Title: P2ry2, P2Y purinoceptor 2, Mus musculus [P35383]

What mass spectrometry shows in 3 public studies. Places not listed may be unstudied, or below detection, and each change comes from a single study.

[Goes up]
• Compound 27 Elovl1 inhibitor (7 days) vs vehicle [membrane fraction of bone marrow cells from INR leukemic mice co-cultured with bone marrow endothelial cells]: 1.6x (n=3)

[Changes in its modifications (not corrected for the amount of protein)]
• S329 phosphorylation (P35383): dexamethasone vs untreated, both insulin-stimulated [mouse 3T3-L1 adipocytes differentiated in culture]: 1.5x higher (n=4)
• S329 phosphorylation (P35383): TNF vs untreated, both unstimulated [mouse 3T3-L1 adipocytes differentiated in culture]: 2.3x lower (n=4)
• S329 phosphorylation (P35383): HBSS starvation (1 h) vs fed DMEM, in ULK1-re-expressing cells [ULK1/ULK2 double knockout mouse embryonic fibroblasts]: 5.3x lower (n=5)